A0A287X4S1 – Uncharacterized protein in Hordeum vulgare

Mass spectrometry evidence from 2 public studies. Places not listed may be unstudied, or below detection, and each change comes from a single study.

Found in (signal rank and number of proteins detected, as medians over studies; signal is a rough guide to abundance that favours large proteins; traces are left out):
root tip [no. 920 of 3900 (1 study)]
shoot [no. 1000 of 1800 (1 study)]
root [no. 1200 of 1900 (1 study)]

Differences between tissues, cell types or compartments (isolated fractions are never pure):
shoot vs root, untreated, in Hordeum vulgare: 1.8x higher (n=3)